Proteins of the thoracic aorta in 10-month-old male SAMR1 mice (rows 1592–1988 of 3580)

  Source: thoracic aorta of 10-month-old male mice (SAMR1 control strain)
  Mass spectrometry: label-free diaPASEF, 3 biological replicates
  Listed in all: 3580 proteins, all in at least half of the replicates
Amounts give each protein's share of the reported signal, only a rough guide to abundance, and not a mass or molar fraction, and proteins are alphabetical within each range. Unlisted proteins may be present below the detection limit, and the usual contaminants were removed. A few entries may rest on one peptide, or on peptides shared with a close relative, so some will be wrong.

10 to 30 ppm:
Gene name	Protein name
Aacs	Acetoacetyl-CoA synthetase
Abhd11	sn-1-specific diacylglycerol lipase ABHD11
Abracl	Costars family protein ABRACL
Acot2	Acyl-coenzyme A thioesterase 2, mitochondrial
Acox1	Peroxisomal acyl-coenzyme A oxidase 1
Acp5	Tartrate-resistant acid phosphatase type 5
Acp6	Lysophosphatidic acid phosphatase type 6
Actr1b	Beta-centractin
Acyp1	Acylphosphatase-1
Adcy5	Adenylate cyclase type 5
Adsl	Adenylosuccinate lyase
Afg1l	AFG1-like ATPase
Ago1	Protein argonaute-1
Ago2	Protein argonaute-2
Ahsp	Alpha-hemoglobin-stabilizing protein
Aifm2	Ferroptosis suppressor protein 1
Aimp1	Aminoacyl tRNA synthase complex-interacting multifunctional protein 1
Aip	AH receptor-interacting protein
Aldh1l2	Mitochondrial 10-formyltetrahydrofolate dehydrogenase
Alyref	THO complex subunit 4
Ampd2	AMP deaminase 2
Ap1m1	AP-1 complex subunit mu-1
Apool	MICOS complex subunit Mic27
Aprt	Adenine phosphoribosyltransferase
Arf6	ADP-ribosylation factor 6
Arfip1	Arfaptin-1
Arg1	Arginase-1
Arhgef2	Rho guanine nucleotide exchange factor 2
Arl1	ADP-ribosylation factor-like protein 1
Arl2	ADP-ribosylation factor-like protein 2
Arl8b	ADP-ribosylation factor-like protein 8B
Armc10	Armadillo repeat-containing protein 10
Arpc1a	Actin-related protein 2/3 complex subunit 1A
Arpin	Arpin
Arpp19	cAMP-regulated phosphoprotein 19
Atad3a	ATPase family AAA domain-containing protein 3A
Atl2	Atlastin-2
Atp2a3	Sarcoplasmic/endoplasmic reticulum calcium ATPase 3
Atp5if1	ATPase inhibitor, mitochondrial
Atp5mj	ATP synthase F(0) complex subunit j, mitochondrial
Atp6v0a1	V-type proton ATPase 116 kDa subunit a 1
Atp6v1e1	V-type proton ATPase subunit E 1
Atp6v1f	V-type proton ATPase subunit F
Bag6	Large proline-rich protein BAG6
Bckdhb	2-oxoisovalerate dehydrogenase subunit beta, mitochondrial
Bid	BH3-interacting domain death agonist
Bmp1	Bone morphogenetic protein 1
Bst2	Bone marrow stromal antigen 2
C1qa	Complement C1q subcomponent subunit A
C8g	Complement component C8 gamma chain
C9	Complement component C9
Camk1	Calcium/calmodulin-dependent protein kinase type 1
Camk2g	Calcium/calmodulin-dependent protein kinase type II subunit gamma
Cars1	Cysteine--tRNA ligase, cytoplasmic
Ccdc90b	Coiled-coil domain-containing protein 90B, mitochondrial
Ccny	Cyclin-Y
Cct6b	T-complex protein 1 subunit zeta-2
Cdc37	Hsp90 co-chaperone Cdc37
Cdh5	Cadherin-5
Cfd	Complement factor D
Cfl2	Cofilin-2
Cgnl1	Cingulin-like protein 1
Chmp3	Charged multivesicular body protein 3
Clec11a	C-type lectin domain family 11 member A
Clip1	CAP-Gly domain-containing linker protein 1
Clpp	ATP-dependent Clp protease proteolytic subunit, mitochondrial
Cma1	Chymase
Coa3	Cytochrome c oxidase assembly factor 3 homolog, mitochondrial
Coasy	Bifunctional coenzyme A synthase
Col5a1	Collagen alpha-1(V) chain
Colgalt1	Procollagen galactosyltransferase 1
Comtd1	Catechol O-methyltransferase domain-containing protein 1
Copg2	Coatomer subunit gamma-2
Cops2	COP9 signalosome complex subunit 2
Cops5	COP9 signalosome complex subunit 5
Cotl1	Coactosin-like protein
Cox7c	Cytochrome c oxidase subunit 7C, mitochondrial
Cpe	Carboxypeptidase E
Cpn1	Carboxypeptidase N catalytic chain
Crk	Adapter molecule crk
Cryl1	Lambda-crystallin homolog
Csnk2a1	Casein kinase II subunit alpha
Csnk2a2	Casein kinase II subunit alpha'
Csnk2b	Casein kinase II subunit beta
Ctnna1	Catenin alpha-1
Ctsb	Cathepsin B
Cul1	Cullin-1
Dab2	Disabled homolog 2
Dapk3	Death-associated protein kinase 3
Dbnl	Drebrin-like protein
Dctn1	Dynactin subunit 1
Ddx39b	Spliceosome RNA helicase Ddx39b
Ddx6	Probable ATP-dependent RNA helicase DDX6
Dek	Protein DEK
Dhdh	Trans-1,2-dihydrobenzene-1,2-diol dehydrogenase
Dlg1	Disks large homolog 1
Dnajb11	DnaJ homolog subfamily B member 11
Dnajb6	DnaJ homolog subfamily B member 6
Dock11	Dedicator of cytokinesis protein 11
Dpm3	Dolichol-phosphate mannosyltransferase subunit 3
Dpy30	Protein dpy-30 homolog
Drg2	Developmentally-regulated GTP-binding protein 2
Dst	Dystonin
Dync1li2	Cytoplasmic dynein 1 light intermediate chain 2
Edf1	Endothelial differentiation-related factor 1
Eea1	Early endosome antigen 1
Eif3a	Eukaryotic translation initiation factor 3 subunit A
Eif3d	Eukaryotic translation initiation factor 3 subunit D
Eif3e	Eukaryotic translation initiation factor 3 subunit E
Eif3g	Eukaryotic translation initiation factor 3 subunit G
Eif3j1/Eif3j2	Eukaryotic translation initiation factor 3 subunit J-A
Eif4a2	Eukaryotic initiation factor 4A-II
Eif4g1	Eukaryotic translation initiation factor 4 gamma 1
Eif4g2	Eukaryotic translation initiation factor 4 gamma 2
Eif5a2	Eukaryotic translation initiation factor 5A-2
Eif5b	Eukaryotic translation initiation factor 5B
Emc1	ER membrane protein complex subunit 1
Emc8	ER membrane protein complex subunit 8
Ensa	Alpha-endosulfine
Eps15l1	Epidermal growth factor receptor substrate 15-like 1
Erap1	Endoplasmic reticulum aminopeptidase 1
Erc1	ELKS/Rab6-interacting/CAST family member 1
Ergic1	Endoplasmic reticulum-Golgi intermediate compartment protein 1
F13b	Coagulation factor XIII B chain
Faf2	FAS-associated factor 2
Fahd1	Oxaloacetate tautomerase FAHD1, mitochondrial
Fam3c	Protein FAM3C
Farsa	Phenylalanine--tRNA ligase alpha subunit
Fcho2	F-BAR domain only protein 2
Fgl2	Fibroleukin
Fhl2	Four and a half LIM domains protein 2
Fkbp3	Peptidyl-prolyl cis-trans isomerase FKBP3
Fkbp7	Peptidyl-prolyl cis-trans isomerase FKBP7
Fubp1	Far upstream element-binding protein 1
Fundc2	FUN14 domain-containing protein 2
G3bp1	Ras GTPase-activating protein-binding protein 1
G3bp2	Ras GTPase-activating protein-binding protein 2
Galk1	Galactokinase
Gapvd1	GTPase-activating protein and VPS9 domain-containing protein 1
Gas6	Growth arrest-specific protein 6
Gbe1	1,4-alpha-glucan-branching enzyme
Gcdh	Glutaryl-CoA dehydrogenase, mitochondrial
Gna13	Guanine nucleotide-binding protein subunit alpha-13
Gnai3	Guanine nucleotide-binding protein G(i) subunit alpha-3
Gnmt	Glycine N-methyltransferase
Gpld1	Phosphatidylinositol-glycan-specific phospholipase D
Gpx8	Probable glutathione peroxidase 8
Gsta3	Glutathione S-transferase A3
Gstt3	Glutathione S-transferase theta-3
H2-D1	H-2 class I histocompatibility antigen, D-P alpha chain
H6pd	GDH/6PGL endoplasmic bifunctional protein
Hdgfl3	Hepatoma-derived growth factor-related protein 3
Hm13	Signal peptide peptidase
Hmgb2	High mobility group protein B2
Hnrnpul1	Heterogeneous nuclear ribonucleoprotein U-like protein 1
Hp	Haptoglobin
Hsbp1	Heat shock factor-binding protein 1
Hspa12b	Heat shock 70 kDa protein 12B
Htra2	Serine protease HTRA2, mitochondrial
Htra3	Serine protease HTRA3
Icam1	Intercellular adhesion molecule 1
Ide	Insulin-degrading enzyme
Ipo7	Importin-7
Isyna1	Inositol-3-phosphate synthase 1
Itga1	Integrin alpha-1
Itga9	Integrin alpha-9
Itsn1	Intersectin-1
Jam3	Junctional adhesion molecule C
Jph2	Junctophilin-2
Klc1	Kinesin light chain 1
Klk1b22	Kallikrein 1-related peptidase b22
Kpna3	Importin subunit alpha-4
Lactb2	Endoribonuclease LACTB2
Lamb1	Laminin subunit beta-1
Lcat	Phosphatidylcholine-sterol acyltransferase
Lcp1	Plastin-2
Lemd2	LEM domain-containing protein 2
Lgals9	Galectin-9
Lin7c	Protein lin-7 homolog C
Lrrfip1	Leucine-rich repeat flightless-interacting protein 1
Lsm2	U6 snRNA-associated Sm-like protein LSm2
Lsm3	U6 snRNA-associated Sm-like protein LSm3
Lsm8	U6 snRNA-associated Sm-like protein LSm8
Ltbp2	Latent-transforming growth factor beta-binding protein 2
Lyz2	Lysozyme C-2
Macroh2a2	Core histone macro-H2A.2
Magt1	Dolichyl-diphosphooligosaccharide--protein glycosyltransferase subunit MAGT1
Map1a	Microtubule-associated protein 1A
Map1lc3a	Microtubule-associated protein 1 light chain 3 alpha
Map1s	Microtubule-associated protein 1S
Map3k20	Mitogen-activated protein kinase kinase kinase 20
Mapre3	Microtubule-associated protein RP/EB family member 3
Mat2b	Methionine adenosyltransferase 2 subunit beta
Mavs	Mitochondrial antiviral-signaling protein
Mcpt4	Mast cell protease 4
Mgp	Matrix Gla protein
Mrc1	Macrophage mannose receptor 1
Mrpl45	Large ribosomal subunit protein mL45
Mrps23	Small ribosomal subunit protein mS23
Msra	Mitochondrial peptide methionine sulfoxide reductase
mt-Co3	Cytochrome c oxidase subunit 3
Mthfd1l	Monofunctional C1-tetrahydrofolate synthase, mitochondrial
Mtx1	Metaxin-1
Mtx2	Metaxin-2
Myadm	Myeloid-associated differentiation marker
Mybpc2	Myosin-binding protein C, fast-type
Mydgf	Myeloid-derived growth factor
Myg1	MYG1 exonuclease
Naga	Alpha-N-acetylgalactosaminidase
Nagk	N-acetyl-D-glucosamine kinase
Nars1	Asparagine--tRNA ligase, cytoplasmic
Ncstn	Nicastrin
Ndufb4	NADH dehydrogenase [ubiquinone] 1 beta subcomplex subunit 4
Ndufv3	NADH dehydrogenase [ubiquinone] flavoprotein 3, mitochondrial
Nefh	Neurofilament heavy polypeptide
Nefm	Neurofilament medium polypeptide
Nenf	Neudesin
Nes	Nestin
Nf2	Merlin
Nfu1	NFU1 iron-sulfur cluster scaffold homolog, mitochondrial
Nherf2	Na(+)/H(+) exchange regulatory cofactor NHE-RF2
Nhlrc2	NHL repeat-containing protein 2
Nit2	Omega-amidase NIT2
Nme3	Nucleoside diphosphate kinase 3
Nolc1	Nucleolar and coiled-body phosphoprotein 1
Nqo2	Ribosyldihydronicotinamide dehydrogenase [quinone]
Nrdc	Nardilysin
Nt5c3a	Cytosolic 5'-nucleotidase 3A
Nup93	Nuclear pore complex protein Nup93
Orm1	Alpha-1-acid glycoprotein 1
Osbp	Oxysterol-binding protein 1
Otc	Ornithine transcarbamylase, mitochondrial
P4ha1	Prolyl 4-hydroxylase subunit alpha-1
Pabpn1	Polyadenylate-binding protein 2
Pcp4l1	Purkinje cell protein 4-like protein 1
Pcyt1a	Choline-phosphate cytidylyltransferase A
Pdcd5	Programmed cell death protein 5
Pdxdc1	Pyridoxal-dependent decarboxylase domain-containing protein 1
Pea15	Astrocytic phosphoprotein PEA-15
Pecam1	Platelet endothelial cell adhesion molecule
Pfdn6	Prefoldin subunit 6
Pgrmc2	Membrane-associated progesterone receptor component 2
Pin1	Peptidyl-prolyl cis-trans isomerase NIMA-interacting 1
Pip4k2a	Phosphatidylinositol 5-phosphate 4-kinase type-2 alpha
Pla2g4a	Cytosolic phospholipase A2
Pla2g7	Platelet-activating factor acetylhydrolase
Plaa	Phospholipase A-2-activating protein
Plin3	Perilipin-3
Plpbp	Pyridoxal phosphate homeostasis protein
Pltp	Phospholipid transfer protein
Pmpca	Mitochondrial-processing peptidase subunit alpha
Podn	Podocan
Ppa2	Inorganic pyrophosphatase 2, mitochondrial
Ppil1	Peptidyl-prolyl cis-trans isomerase-like 1
Ppm1b	Protein phosphatase 1B
Ppp1cc	Serine/threonine-protein phosphatase PP1-gamma catalytic subunit
Ppp1r2	Protein phosphatase inhibitor 2
Ppp3r1	Calcineurin subunit B type 1
Ppp5c	Serine/threonine-protein phosphatase 5
Ppt1	Palmitoyl-protein thioesterase 1
Prkag1	5'-AMP-activated protein kinase subunit gamma-1
Prkar1a	cAMP-dependent protein kinase type I-alpha regulatory subunit
Prorsd1	Prolyl-tRNA synthetase associated domain-containing protein 1
Prpf19	Pre-mRNA-processing factor 19
Prps1	Ribose-phosphate pyrophosphokinase 1
Prpsap1	Phosphoribosyl pyrophosphate synthase-associated protein 1
Pskh1	Serine/threonine-protein kinase H1
Psmb10	Proteasome subunit beta type-10
Pspc1	Paraspeckle component 1
Ptgr2	Prostaglandin reductase 2
Ptgr3	Prostaglandin reductase-3
Ptma	Prothymosin alpha
Ptpra	Receptor-type tyrosine-protein phosphatase alpha
Puf60	Poly(U)-binding-splicing factor PUF60
Q8VE95	UPF0598 protein C8orf82 homolog
Qki	KH domain-containing RNA-binding protein QKI
Qsox1	Sulfhydryl oxidase 1
Rab27b	Ras-related protein Rab-27B
Rab35	Ras-related protein Rab-35
Rab8b	Ras-related protein Rab-8B
Rabif	Guanine nucleotide exchange factor MSS4
Rarres2	Retinoic acid receptor responder protein 2
Rbbp4	Histone-binding protein RBBP4
Rbbp7	Histone-binding protein RBBP7
Rbm8a	RNA-binding protein 8A
Rexo2	Oligoribonuclease, mitochondrial
Rgn	Regucalcin
Rhog	Rho-related GTP-binding protein RhoG
Rhot1	Mitochondrial Rho GTPase 1
Rida	2-iminobutanoate/2-iminopropanoate deaminase
Rmdn3	Regulator of microtubule dynamics protein 3
Rpl29	Large ribosomal subunit protein eL29
Rpl30	Large ribosomal subunit protein eL30
Rpl38	Large ribosomal subunit protein eL38
Rps27l	Small ribosomal subunit protein eS27-like
Rps5	Small ribosomal subunit protein uS7
Samhd1	Deoxynucleoside triphosphate triphosphohydrolase SAMHD1
Sbds	Ribosome maturation protein SBDS
Sdhd	Succinate dehydrogenase [ubiquinone] cytochrome b small subunit, mitochondrial
Sec61b	Protein transport protein Sec61 subunit beta
Septin6	Septin-6
Septin8	Septin-8
Serbp1	SERPINE1 mRNA-binding protein 1
Serpina10	Protein Z-dependent protease inhibitor
Serpina1c	Alpha-1-antitrypsin 1-3
Sf3a3	Splicing factor 3A subunit 3
Sf3b1	Splicing factor 3B subunit 1
Sh3glb1	Endophilin-B1
Shmt2	Serine hydroxymethyltransferase, mitochondrial
Skp1	S-phase kinase-associated protein 1
Slc25a11	Mitochondrial 2-oxoglutarate/malate carrier protein
Slc2a1	Solute carrier family 2, facilitated glucose transporter member 1
Slc3a2	Amino acid transporter heavy chain SLC3A2
Snrnp70	U1 small nuclear ribonucleoprotein 70 kDa
Snrpa	U1 small nuclear ribonucleoprotein A
Snrpg	Small nuclear ribonucleoprotein G
Snta1	Alpha-1-syntrophin
Snx1	Sorting nexin-1
Snx3	Sorting nexin-3
Snx5	Sorting nexin-5
Sost	Sclerostin
Spag9	C-Jun-amino-terminal kinase-interacting protein 4
Sparc	SPARC
Sqor	Sulfide:quinone oxidoreductase, mitochondrial
Src	Proto-oncogene tyrosine-protein kinase Src
Ssb	Lupus La protein homolog
Ssbp1	Single-stranded DNA-binding protein, mitochondrial
Steap4	Metalloreductase STEAP4
Stim1	Stromal interaction molecule 1
Stoml2	Stomatin-like protein 2, mitochondrial
Stub1	E3 ubiquitin-protein ligase CHIP
Stx7	Syntaxin-7
Stxbp3	Syntaxin-binding protein 3
Sugt1	Protein SGT1 homolog
Sun1	SUN domain-containing protein 1
Suox	Sulfite oxidase, mitochondrial
Svil	Supervillin
Synm	Synemin
Taco1	Translational activator of cytochrome c oxidase 1
Tapbp	Tapasin
Tax1bp3	Tax1-binding protein 3
Tbca	Tubulin-specific chaperone A
Tcea1	Transcription elongation factor A protein 1
Thbs3	Thrombospondin-3
Thoc1	THO complex subunit 1
Timm44	Mitochondrial import inner membrane translocase subunit TIM44
Timm50	Mitochondrial import inner membrane translocase subunit TIM50
Tiprl	TIP41-like protein
Tmed2	Transmembrane emp24 domain-containing protein 2
Tmed3	Transmembrane emp24 domain-containing protein 3
Tmed4	Transmembrane emp24 domain-containing protein 4
Tmed9	Transmembrane emp24 domain-containing protein 9
Tmlhe	Trimethyllysine dioxygenase, mitochondrial
Tmod1	Tropomodulin-1
Tmx4	Thioredoxin-related transmembrane protein 4
Tnnc1	Troponin C, slow skeletal and cardiac muscles
Tnni2	Troponin I, fast skeletal muscle
Tnnt2	Troponin T, cardiac muscle
Tnnt3	Troponin T, fast skeletal muscle
Tns3	Tensin-3
Tomm40	Mitochondrial import receptor subunit TOM40 homolog
Tpd52	Tumor protein D52
Tpp1	Tripeptidyl-peptidase 1
Tpr	Nucleoprotein TPR
Trappc3	Trafficking protein particle complex subunit 3
Trim47	E3 ubiquitin-protein ligase TRIM47
Tsc22d1	TSC22 domain family protein 1
Tsg101	Tumor susceptibility gene 101 protein
Tsnax	Translin-associated protein X
Tspo	Translocator protein
Twf2	Twinfilin-2
Txndc12	Thioredoxin domain-containing protein 12
Uap1l1	UDP-N-acetylhexosamine pyrophosphorylase-like protein 1
Uba2	SUMO-activating enzyme subunit 2
Uba5	Ubiquitin-like modifier-activating enzyme 5
Ube2d3	Ubiquitin-conjugating enzyme E2 D3
Ube2k	Ubiquitin-conjugating enzyme E2 K
Ube2m	NEDD8-conjugating enzyme Ubc12
Ubl4a	Ubiquitin-like protein 4A
Ubqln1	Ubiquilin-1
Uchl3	Ubiquitin carboxyl-terminal hydrolase isozyme L3
Ufm1	Ubiquitin-fold modifier 1
Ugdh	UDP-glucose 6-dehydrogenase
Ugt1a9/Ugt1a7	UDP-glucuronosyltransferase 1A9
Uqcrh	Cytochrome b-c1 complex subunit 6, mitochondrial
Urod	Uroporphyrinogen decarboxylase
Uso1	General vesicular transport factor p115
Usp15	Ubiquitin carboxyl-terminal hydrolase 15
Usp4	Ubiquitin carboxyl-terminal hydrolase 4
Usp9x	Ubiquitin carboxyl-terminal hydrolase 9X
Vamp3	Vesicle-associated membrane protein 3
Vcam1	Vascular cell adhesion protein 1
Wbp2	WW domain-binding protein 2
Xdh	Xanthine dehydrogenase/oxidase
Xpo1	Exportin-1
Ykt6	Synaptobrevin homolog YKT6
Zc2hc1a	Zinc finger C2HC domain-containing protein 1A